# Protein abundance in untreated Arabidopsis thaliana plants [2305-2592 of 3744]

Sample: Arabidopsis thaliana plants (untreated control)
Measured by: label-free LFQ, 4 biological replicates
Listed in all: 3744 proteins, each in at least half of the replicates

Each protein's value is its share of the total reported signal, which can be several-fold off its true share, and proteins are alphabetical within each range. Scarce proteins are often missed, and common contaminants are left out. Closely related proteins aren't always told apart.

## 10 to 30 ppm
{"Gene": "AAE13", "Protein name": "Malonate--CoA ligase"}
{"Gene": "AAE7", "Protein name": "Acetate/butyrate--CoA ligase AAE7, peroxisomal"}
{"Gene": "AAP19-1/AAP19-2", "Protein name": "AP-1 complex subunit sigma-1"}
{"Gene": "ABC1K3", "Protein name": "Protein ACTIVITY OF BC1 COMPLEX KINASE 3, chloroplastic"}
{"Gene": "ABH1", "Protein name": "Nuclear cap-binding protein subunit 1"}
{"Gene": "ACA1", "Protein name": "Calcium-transporting ATPase 1"}
{"Gene": "ACA11", "Protein name": "Putative calcium-transporting ATPase 11, plasma membrane-type"}
{"Gene": "ACA4", "Protein name": "Calcium-transporting ATPase 4, plasma membrane-type"}
{"Gene": "ACBP2", "Protein name": "Acyl-CoA-binding domain-containing protein 2"}
{"Gene": "ACX2", "Protein name": "Acyl-coenzyme A oxidase 2, peroxisomal"}
{"Gene": "ADK", "Protein name": "Adenylate kinase 1, chloroplastic"}
{"Gene": "AGAL1", "Protein name": "Alpha-galactosidase 1"}
{"Gene": "AGD5", "Protein name": "ADP-ribosylation factor GTPase-activating protein AGD5"}
{"Gene": "AGD6", "Protein name": "Probable ADP-ribosylation factor GTPase-activating protein AGD6"}
{"Gene": "AHA11/AHA4", "Protein name": "ATPase 11, plasma membrane-type"}
{"Gene": "AK2", "Protein name": "Aspartokinase 2, chloroplastic"}
{"Gene": "AKR4C9", "Protein name": "NADPH-dependent aldo-keto reductase, chloroplastic"}
{"Gene": "ALAAT2", "Protein name": "Alanine aminotransferase 2, mitochondrial"}
{"Gene": "ALDH2B7", "Protein name": "Aldehyde dehydrogenase family 2 member B7, mitochondrial"}
{"Gene": "ALY4", "Protein name": "THO complex subunit 4D"}
{"Gene": "AP17", "Protein name": "AP-2 complex subunit sigma"}
{"Gene": "APP2", "Protein name": "Aminopeptidase P2"}
{"Gene": "ARC6", "Protein name": "Protein ACCUMULATION AND REPLICATION OF CHLOROPLASTS 6, chloroplastic"}
{"Gene": "ARP7", "Protein name": "Actin-related protein 7"}
{"Gene": "ASA2", "Protein name": "Anthranilate synthase alpha subunit 2, chloroplastic"}
{"Gene": "At1g02475", "Protein name": "Polyketide cyclase/dehydrase and lipid transport superfamily protein"}
{"Gene": "At1g02990", "Protein name": "CWZF3/5/7 THD domain-containing protein"}
{"Gene": "AT1G06460.1", "Protein name": "ALPHA-CRYSTALLIN DOMAIN 31.2, alpha-crystallin domain 32.1"}
{"Gene": "At1g07360/At2g29580", "Protein name": "Zinc finger CCCH domain-containing protein 4"}
{"Gene": "At1g21670", "Protein name": "(thale cress) hypothetical protein"}
{"Gene": "At1g23440", "Protein name": "(thale cress) hypothetical protein"}
{"Gene": "At1g24050", "Protein name": "At1g24050/T23E23_11"}
{"Gene": "AT1G25260.1", "Protein name": "REDUCED POLLEN NUMBER 1, REDUCED POLLEN NUMBER"}
{"Gene": "At1g26460", "Protein name": "Pentatricopeptide repeat-containing protein At1g26460, mitochondrial"}
{"Gene": "AT1G29850", "Protein name": "Programmed Cell Death protein 5"}
{"Gene": "At1g48610", "Protein name": "Putative DNA-binding protein At1g48610"}
{"Gene": "At1g49750", "Protein name": "At1g49750"}
{"Gene": "At1g52780", "Protein name": "RING-type E3 ubiquitin transferase"}
{"Gene": "At1g53760", "Protein name": "(thale cress) hypothetical protein"}
{"Gene": "At1g55090", "Protein name": "Glutamine-dependent NAD(+) synthetase"}
{"Gene": "AT1G66520", "Protein name": "pigment defective 194"}
{"Gene": "At1g67350", "Protein name": "At1g67350"}
{"Gene": "At1g69250", "Protein name": "Uncharacterized protein"}
{"Gene": "At1g73110", "Protein name": "Ribulose bisphosphate carboxylase/oxygenase activase, chloroplastic"}
{"Gene": "At1g75460", "Protein name": "ATP-dependent protease La (LON) domain protein"}
{"Gene": "At1g75680", "Protein name": "Endoglucanase 10"}
{"Gene": "At1g77550", "Protein name": "At1g77550"}
{"Gene": "At1g77670", "Protein name": "At1g77670"}
{"Gene": "At1g80500", "Protein name": "Trafficking protein particle complex subunit 2"}
{"Gene": "At2g23820", "Protein name": "5'-deoxynucleotidase"}
{"Gene": "At2g26780", "Protein name": "ARM repeat superfamily protein"}
{"Gene": "At2g28790", "Protein name": "Pathogenesis-related thaumatin superfamily protein"}
{"Gene": "At2g33840", "Protein name": "Tyrosine--tRNA ligase 1, cytoplasmic"}
{"Gene": "At2g35790", "Protein name": "(thale cress) hypothetical protein"}
{"Gene": "At2g37500", "Protein name": "Arginine biosynthesis bifunctional protein ArgJ, chloroplastic"}
{"Gene": "At2g40600", "Protein name": "Appr-1-p processing enzyme family protein"}
{"Gene": "At2g41380", "Protein name": "(thale cress) hypothetical protein"}
{"Gene": "At2g45060", "Protein name": "Alanine-tRNA ligase"}
{"Gene": "At3g01800", "Protein name": "Ribosome-recycling factor, chloroplastic"}
{"Gene": "At3g01930", "Protein name": "Major facilitator superfamily protein"}
{"Gene": "At3g05280", "Protein name": "Protein YIP"}
{"Gene": "At3g06530", "Protein name": "Uncharacterized protein At3g06530"}
{"Gene": "At3g07660", "Protein name": "Flocculation protein (DUF1296)"}
{"Gene": "AT3G07720.1", "Protein name": ""}
{"Gene": "At3g08960", "Protein name": "ARM repeat superfamily protein"}
{"Gene": "AT3G11450.1", "Protein name": "ZUOTIN-RELATED FACTOR 1a, gonidialess A/Zuotin related factor A1"}
{"Gene": "At3g12260", "Protein name": "NADH dehydrogenase [ubiquinone] 1 alpha subcomplex subunit 6"}
{"Gene": "At3g15020", "Protein name": "Malate dehydrogenase 2, mitochondrial"}
{"Gene": "At3g15290", "Protein name": "(thale cress) hypothetical protein"}
{"Gene": "At3g18430", "Protein name": "Calcineurin b subunit (Protein phosphatase 2b regulatory subunit)-like protein"}
{"Gene": "At3g20800", "Protein name": "Cell differentiation protein RCD1 homolog"}
{"Gene": "At3g47560", "Protein name": "Alpha/beta-Hydrolases superfamily protein"}
{"Gene": "At3g53970", "Protein name": "Probable proteasome inhibitor"}
{"Gene": "At3g54440", "Protein name": "beta-galactosidase"}
{"Gene": "At3g55430", "Protein name": "glucan endo-1,3-beta-D-glucosidase"}
{"Gene": "At3g58660", "Protein name": "(thale cress) hypothetical protein"}
{"Gene": "At3g60340", "Protein name": "Palmitoyl-protein thioesterase 1"}
{"Gene": "AT3G61820.1", "Protein name": ""}
{"Gene": "At3g62010", "Protein name": "Metal ion-binding protein"}
{"Gene": "At4g02340", "Protein name": "soluble epoxide hydrolase"}
{"Gene": "At4g10300", "Protein name": "(S)-ureidoglycine aminohydrolase cupin domain-containing protein"}
{"Gene": "At4g13180", "Protein name": "Uncharacterized protein"}
{"Gene": "At4g14360", "Protein name": "Probable methyltransferase PMT3"}
{"Gene": "At4g15640", "Protein name": "Adenylyl cyclase"}
{"Gene": "At4g17270/At5g47540", "Protein name": "Putative MO25-like protein At4g17270"}
{"Gene": "At4g24340", "Protein name": "At4g24340"}
{"Gene": "At4g26370", "Protein name": "Antitermination NusB domain-containing protein"}
{"Gene": "At4g26650", "Protein name": "HnRNP-like protein"}
{"Gene": "At4g29480", "Protein name": "(thale cress) hypothetical protein"}
{"Gene": "At4g29670", "Protein name": "Thioredoxin-like 2-2, chloroplastic"}
{"Gene": "At4g31810", "Protein name": "Small ribosomal subunit protein mS47"}
{"Gene": "At4g33480", "Protein name": "At4g33480"}
{"Gene": "At4g35360", "Protein name": "Pantothenate kinase"}
{"Gene": "At4g36680", "Protein name": "Small ribosomal subunit protein mL103 (rPPR7)"}
{"Gene": "At4g38225", "Protein name": "Glycerol kinase"}
{"Gene": "AT4G38350.1", "Protein name": "Niemann-Pick disease type C1-2"}
{"Gene": "AT5G05520.1", "Protein name": ""}
{"Gene": "At5g06660", "Protein name": "Calcium load-activated calcium channel"}
{"Gene": "At5g07340", "Protein name": "Calnexin homolog 2"}
{"Gene": "At5g07830", "Protein name": "Heparanase-like protein 1"}
{"Gene": "AT5G08160", "Protein name": "serine/threonine protein kinase 3"}
{"Gene": "AT5G10330.7", "Protein name": "EMBRYO DEFECTIVE 2196, HISTIDINOL PHOSPHATE AMINOTRANSFERASE 1, HISTIDINE BIOSYNTHESIS 6A, histidinol phosphate aminotransferase 1"}
{"Gene": "At5g11340", "Protein name": "N-terminal acetyltransferase 50"}
{"Gene": "At5g12950", "Protein name": "Proline-tRNA ligase (DUF1680)"}
{"Gene": "At5g15910", "Protein name": "NAD(P)-binding Rossmann-fold superfamily protein"}
{"Gene": "At5g16450", "Protein name": "Putative 4-hydroxy-4-methyl-2-oxoglutarate aldolase 2"}
{"Gene": "At5g20060", "Protein name": "Alpha/beta-Hydrolases superfamily protein"}
{"Gene": "At5g27410", "Protein name": "Branched-chain-amino-acid aminotransferase-like protein 2"}
{"Gene": "AT5G42090.1", "Protein name": ""}
{"Gene": "At5g45510", "Protein name": "Probable disease resistance protein At5g45510"}
{"Gene": "AT5G46020.1", "Protein name": "MUtant, Snc1-Enhancing, 7"}
{"Gene": "At5g46420", "Protein name": "Uncharacterized protein At5g46420"}
{"Gene": "At5g47840", "Protein name": "Adenylate kinase 2, chloroplastic"}
{"Gene": "At5g48220", "Protein name": "indole-3-glycerol-phosphate synthase"}
{"Gene": "At5g51010", "Protein name": "Rubredoxin-like superfamily protein"}
{"Gene": "At5g52970", "Protein name": "Thylakoid lumenal 15.0 kDa protein 2, chloroplastic"}
{"Gene": "At5g53620", "Protein name": "DUF7725 domain-containing protein"}
{"Gene": "At5g58110", "Protein name": "AT5g58110/k21l19_90"}
{"Gene": "At5g64430", "Protein name": "At5g64430"}
{"Gene": "At5g66090", "Protein name": "Cell wall integrity/stress response component"}
{"Gene": "At5g66470", "Protein name": "GTPase ERA-like, chloroplastic"}
{"Gene": "At5g66720", "Protein name": "Probable protein phosphatase 2C 80"}
{"Gene": "AT5G66860.1", "Protein name": ""}
{"Gene": "At5g67150", "Protein name": "HXXXD-type acyl-transferase family protein"}
{"Gene": "AXR1", "Protein name": "NEDD8-activating enzyme E1 regulatory subunit AXR1"}
{"Gene": "BAM1", "Protein name": "Beta-amylase 1, chloroplastic"}
{"Gene": "BAM2", "Protein name": "Beta-amylase 2, chloroplastic"}
{"Gene": "BCCP2", "Protein name": "Biotin carboxyl carrier protein of acetyl-CoA carboxylase 2, chloroplastic"}
{"Gene": "BCE2", "Protein name": "Lipoamide acyltransferase component of branched-chain alpha-keto acid dehydrogenase complex, mitochondrial"}
{"Gene": "BRN1", "Protein name": "RNA-binding protein BRN1"}
{"Gene": "BT1", "Protein name": "Adenine nucleotide transporter BT1, chloroplastic/mitochondrial"}
{"Gene": "C50", "Protein name": "Chaperone protein dnaJ 50"}
{"Gene": "CALS9", "Protein name": "Callose synthase 9"}
{"Gene": "CBSCBS2", "Protein name": "SNF1-related protein kinase regulatory subunit gamma-1-like"}
{"Gene": "CBSCBSPB3", "Protein name": "CBS domain-containing protein CBSCBSPB3"}
{"Gene": "CIA1", "Protein name": "Protein CIA1"}
{"Gene": "CKA4", "Protein name": "Casein kinase II subunit alpha-4, chloroplastic"}
{"Gene": "CML14", "Protein name": "Probable calcium-binding protein CML14"}
{"Gene": "CP31B", "Protein name": "RNA-binding protein CP31B, chloroplastic"}
{"Gene": "CPA", "Protein name": "N-carbamoylputrescine amidase"}
{"Gene": "CPK5/CPK6", "Protein name": "Calcium-dependent protein kinase 5"}
{"Gene": "CPRD49", "Protein name": "GDSL esterase/lipase CPRD49"}
{"Gene": "CRA1", "Protein name": "12S seed storage protein CRA1"}
{"Gene": "CRR41", "Protein name": "Protein CHLORORESPIRATORY REDUCTION 41, chloroplastic"}
{"Gene": "CRRSP38", "Protein name": "Cysteine-rich repeat secretory protein 38"}
{"Gene": "CRTISO", "Protein name": "Prolycopene isomerase, chloroplastic"}
{"Gene": "CS26", "Protein name": "S-sulfo-L-cysteine synthase (O-acetyl-L-serine-dependent), chloroplastic"}
{"Gene": "CUL4", "Protein name": "Cullin-4"}
{"Gene": "CYCLASE2", "Protein name": "Cyclase-like protein 2"}
{"Gene": "CYP97C1", "Protein name": "Carotene epsilon-monooxygenase, chloroplastic"}
{"Gene": "CYS1", "Protein name": "Cysteine proteinase inhibitor 1"}
{"Gene": "D14", "Protein name": "Strigolactone esterase D14"}
{"Gene": "DUT", "Protein name": "Deoxyuridine 5'-triphosphate nucleotidohydrolase"}
{"Gene": "DWF5", "Protein name": "7-dehydrocholesterol reductase"}
{"Gene": "ECHIA", "Protein name": "Probable enoyl-CoA hydratase 1, peroxisomal"}
{"Gene": "EIF(ISO)4E", "Protein name": "Eukaryotic translation initiation factor isoform 4E"}
{"Gene": "EIF4B2", "Protein name": "Eukaryotic translation initiation factor 4B2"}
{"Gene": "EPSIN2", "Protein name": "Clathrin interactor EPSIN 2"}
{"Gene": "FAD7", "Protein name": "sn-2 acyl-lipid omega-3 desaturase (ferredoxin), chloroplastic"}
{"Gene": "FAX1", "Protein name": "Protein FATTY ACID EXPORT 1, chloroplastic"}
{"Gene": "FDC1", "Protein name": "Ferredoxin C 1, chloroplastic"}
{"Gene": "FKBP17-2", "Protein name": "Peptidyl-prolyl cis-trans isomerase FKBP17-2, chloroplastic"}
{"Gene": "FREE1", "Protein name": "Protein FREE1"}
{"Gene": "FSD2", "Protein name": "Superoxide dismutase [Fe] 2, chloroplastic"}
{"Gene": "FTRC", "Protein name": "Ferredoxin-thioredoxin reductase catalytic chain, chloroplastic"}
{"Gene": "FTSZ2-2", "Protein name": "Cell division protein FtsZ homolog 2-2, chloroplastic"}
{"Gene": "G6PD1", "Protein name": "Glucose-6-phosphate 1-dehydrogenase 1, chloroplastic"}
{"Gene": "G6PD6", "Protein name": "Glucose-6-phosphate 1-dehydrogenase 6, cytoplasmic"}
{"Gene": "GATC", "Protein name": "Glutamyl-tRNA(Gln) amidotransferase subunit C, chloroplastic/mitochondrial"}
{"Gene": "GFA2", "Protein name": "Chaperone protein dnaJ GFA2, mitochondrial"}
{"Gene": "GID8", "Protein name": "Protein GID8 homolog"}
{"Gene": "GLP1", "Protein name": "Germin-like protein subfamily 3 member 1"}
{"Gene": "GPP2", "Protein name": "(DL)-glycerol-3-phosphatase 2"}
{"Gene": "GRH1", "Protein name": "GRR1-like protein 1"}
{"Gene": "GRXC1", "Protein name": "Glutaredoxin-C1"}
{"Gene": "GSTU26", "Protein name": "Glutathione S-transferase U26"}
{"Gene": "HEXO3", "Protein name": "Beta-hexosaminidase 3"}
{"Gene": "HIR1", "Protein name": "Hypersensitive-induced response protein 1"}
{"Gene": "HIR4", "Protein name": "Hypersensitive-induced response protein 4"}
{"Gene": "HP30-1", "Protein name": "Chloroplastic import inner membrane translocase subunit HP30-1"}
{"Gene": "HRD3A", "Protein name": "ERAD-associated E3 ubiquitin-protein ligase component HRD3A"}
{"Gene": "HSBP", "Protein name": "Heat shock factor-binding protein"}
{"Gene": "ICDH", "Protein name": "Peroxisomal isocitrate dehydrogenase [NADP]"}
{"Gene": "IPK2b", "Protein name": "Inositol polyphosphate multikinase beta"}
{"Gene": "IPS1", "Protein name": "Inositol-3-phosphate synthase isozyme 1"}
{"Gene": "IPUT1", "Protein name": "Inositol phosphorylceramide glucuronosyltransferase 1"}
{"Gene": "ISA3", "Protein name": "Isoamylase 3, chloroplastic"}
{"Gene": "JOX2", "Protein name": "Jasmonate-induced oxygenase 2"}
{"Gene": "KIN14A", "Protein name": "Kinesin-like protein KIN-14A"}
{"Gene": "KTI5", "Protein name": "Kunitz trypsin inhibitor 5"}
{"Gene": "LACS7", "Protein name": "Long chain acyl-CoA synthetase 7, peroxisomal"}
{"Gene": "LARP1A", "Protein name": "La-related protein 1A"}
{"Gene": "LEA14", "Protein name": "Probable desiccation-related protein LEA14"}
{"Gene": "LSH10", "Protein name": "Protein LIGHT-DEPENDENT SHORT HYPOCOTYLS 10"}
{"Gene": "LSM3B/LSM3A", "Protein name": "Sm-like protein LSM3B"}
{"Gene": "MAP2B", "Protein name": "Methionine aminopeptidase 2B"}
{"Gene": "MENB", "Protein name": "1,4-dihydroxy-2-naphthoyl-CoA synthase, peroxisomal"}
{"Gene": "MES1", "Protein name": "Methylesterase 1"}
{"Gene": "MLP31", "Protein name": "MLP-like protein 31"}
{"Gene": "MO2", "Protein name": "Monooxygenase 2"}
{"Gene": "MSI2", "Protein name": "WD-40 repeat-containing protein MSI2"}
{"Gene": "MSR2", "Protein name": "Protein MANNAN SYNTHESIS-RELATED 2"}
{"Gene": "MTN1", "Protein name": "5'-methylthioadenosine nucleosidase"}
{"Gene": "NBP35", "Protein name": "Cytosolic Fe-S cluster assembly factor NBP35"}
{"Gene": "NCA1", "Protein name": "Protein NCA1"}
{"Gene": "NRPB3", "Protein name": "DNA-directed RNA polymerases II, IV and V subunit 3"}
{"Gene": "NUP1", "Protein name": "Nuclear pore complex protein NUP1"}
{"Gene": "NUP93A", "Protein name": "Nuclear pore complex protein NUP93A"}
{"Gene": "OBGL", "Protein name": "GTP-binding protein OBGC, chloroplastic"}
{"Gene": "OHP2", "Protein name": "Light-harvesting complex-like protein OHP2, chloroplastic"}
{"Gene": "OSM34", "Protein name": "Osmotin-like protein OSM34"}
{"Gene": "OVA7", "Protein name": "Serine--tRNA ligase, chloroplastic/mitochondrial"}
{"Gene": "P4H2", "Protein name": "Prolyl 4-hydroxylase 2"}
{"Gene": "PAB", "Protein name": "Protein IN CHLOROPLAST ATPASE BIOGENESIS, chloroplastic"}
{"Gene": "PAS2", "Protein name": "Very-long-chain (3R)-3-hydroxyacyl-CoA dehydratase PASTICCINO 2"}
{"Gene": "PDX12", "Protein name": "Pyridoxal 5'-phosphate synthase-like subunit PDX1.2"}
{"Gene": "PEX11E", "Protein name": "Peroxisomal membrane protein 11E"}
{"Gene": "PEX4", "Protein name": "Protein PEROXIN-4"}
{"Gene": "PGLP2", "Protein name": "Phosphoglycolate phosphatase 2"}
{"Gene": "PKP3", "Protein name": "Plastidial pyruvate kinase 3, chloroplastic"}
{"Gene": "PME44", "Protein name": "Probable pectinesterase/pectinesterase inhibitor 44"}
{"Gene": "PP2AB1", "Protein name": "Serine/threonine protein phosphatase 2A 55 kDa regulatory subunit B alpha isoform"}
{"Gene": "PRMT10", "Protein name": "Protein arginine N-methyltransferase PRMT10"}
{"Gene": "PRMT13", "Protein name": "Probable histone-arginine methyltransferase 1.3"}
{"Gene": "PRS5", "Protein name": "Ribose-phosphate pyrophosphokinase 5, chloroplastic"}
{"Gene": "PUB1", "Protein name": "Probable ubiquitin conjugation factor E4"}
{"Gene": "PUX5", "Protein name": "Plant UBX domain-containing protein 5"}
{"Gene": "QUA3", "Protein name": "Probable pectin methyltransferase QUA3"}
{"Gene": "RABA1A", "Protein name": "Ras-related protein RABA1a"}
{"Gene": "RABA2C", "Protein name": "Ras-related protein RABA2c"}
{"Gene": "RABF2B/RABF2A", "Protein name": "Ras-related protein RABF2b"}
{"Gene": "RABG3E", "Protein name": "Ras-related protein RABG3e"}
{"Gene": "RAD23C", "Protein name": "Ubiquitin receptor RAD23c"}
{"Gene": "RAE1", "Protein name": "Protein RAE1"}
{"Gene": "RBP47A", "Protein name": "Polyadenylate-binding protein RBP47A"}
{"Gene": "RFS5", "Protein name": "Probable galactinol--sucrose galactosyltransferase 5"}
{"Gene": "RGGA", "Protein name": "RGG repeats nuclear RNA binding protein A"}
{"Gene": "RH39", "Protein name": "DEAD-box ATP-dependent RNA helicase 39"}
{"Gene": "RHM3", "Protein name": "Trifunctional UDP-glucose 4,6-dehydratase/UDP-4-keto-6-deoxy-D-glucose 3,5-epimerase/UDP-4-keto-L-rhamnose-reductase RHM3"}
{"Gene": "RIBA2", "Protein name": "Monofunctional riboflavin biosynthesis protein RIBA 2, chloroplastic"}
{"Gene": "RICE1", "Protein name": "Protein RISC-INTERACTING CLEARING 3'-5' EXORIBONUCLEASE 1"}
{"Gene": "rpl22", "Protein name": "Large ribosomal subunit protein uL22c"}
{"Gene": "RPL3B", "Protein name": "Large ribosomal subunit protein uL3m"}
{"Gene": "RPN13", "Protein name": "26S proteasome regulatory subunit RPN13"}
{"Gene": "RPN2B", "Protein name": "26S proteasome non-ATPase regulatory subunit 1 homolog B"}
{"Gene": "RRA3", "Protein name": "Arabinosyltransferase RRA3"}
{"Gene": "RZ1A", "Protein name": "Glycine-rich RNA-binding protein RZ1A"}
{"Gene": "S-ACP-DES6", "Protein name": "Stearoyl-[acyl-carrier-protein] 9-desaturase 6, chloroplastic"}
{"Gene": "SBT3.13", "Protein name": "Subtilisin-like protease SBT3.13"}
{"Gene": "SCPL34", "Protein name": "Serine carboxypeptidase-like 34"}
{"Gene": "SE", "Protein name": "Serrate RNA effector molecule"}
{"Gene": "SEC1A", "Protein name": "Berberine bridge enzyme-like 1"}
{"Gene": "SEC23E", "Protein name": "Protein transport protein SEC23 E"}
{"Gene": "SEC3A/SEC3B", "Protein name": "Exocyst complex component SEC3A"}
{"Gene": "SEOA", "Protein name": "Protein SIEVE ELEMENT OCCLUSION A"}
{"Gene": "SMT3", "Protein name": "24-methylenesterol C-methyltransferase 3"}
{"Gene": "SNF4", "Protein name": "Sucrose nonfermenting 4-like protein"}
{"Gene": "SQS1", "Protein name": "Squalene synthase 1"}
{"Gene": "SRK2A", "Protein name": "Serine/threonine-protein kinase SRK2A"}
{"Gene": "SRP19", "Protein name": "Signal recognition particle 19 kDa protein"}
{"Gene": "STA1", "Protein name": "Protein STABILIZED1"}
{"Gene": "SUC1/SUC5", "Protein name": "Sucrose transport protein SUC1"}
{"Gene": "SUMO2", "Protein name": "Small ubiquitin-related modifier 2"}
{"Gene": "SYCO", "Protein name": "Cysteine--tRNA ligase, chloroplastic/mitochondrial"}
{"Gene": "SYP132", "Protein name": "Syntaxin-132"}
{"Gene": "TATB", "Protein name": "Sec-independent protein translocase protein TATB, chloroplastic"}
{"Gene": "TIM17-2", "Protein name": "Mitochondrial import inner membrane translocase subunit TIM17-2"}
{"Gene": "TIM50", "Protein name": "Mitochondrial import inner membrane translocase subunit TIM50"}
{"Gene": "TMN8", "Protein name": "Transmembrane 9 superfamily member 8"}
{"Gene": "TOL9", "Protein name": "TOM1-like protein 9"}
{"Gene": "TOM2A", "Protein name": "Tobamovirus multiplication protein 2A"}
{"Gene": "TOM2AH2", "Protein name": "Tetraspanin-18"}
{"Gene": "TPC1", "Protein name": "Two pore calcium channel protein 1"}
{"Gene": "TRM9", "Protein name": "tRNA (carboxymethyluridine(34)-5-O)-methyltransferase"}
{"Gene": "UGT71B7", "Protein name": "UDP-glycosyltransferase 71B7"}
{"Gene": "UGT72B1", "Protein name": "UDP-glycosyltransferase 72B1"}
{"Gene": "UGT73B1", "Protein name": "UDP-glycosyltransferase 73B1"}
{"Gene": "UGT75B1", "Protein name": "UDP-glycosyltransferase 75B1"}
{"Gene": "UGT76B1", "Protein name": "UDP-glycosyltransferase 76B1"}
{"Gene": "UGT85A1", "Protein name": "UDP-glycosyltransferase 85A1"}
{"Gene": "UREG", "Protein name": "Urease accessory protein G"}
{"Gene": "UXS2", "Protein name": "UDP-glucuronic acid decarboxylase 2"}
{"Gene": "UXS5", "Protein name": "UDP-glucuronic acid decarboxylase 5"}
{"Gene": "VPS29", "Protein name": "Vacuolar protein sorting-associated protein 29"}
{"Gene": "VPS51", "Protein name": "Vacuolar protein sorting-associated protein 51 homolog"}
{"Gene": "VTI11", "Protein name": "Vesicle transport v-SNARE 11"}
{"Gene": "Y14", "Protein name": "RNA-binding protein Y14"}
{"Gene": "YBEY", "Protein name": "Endoribonuclease YBEY, chloroplastic"}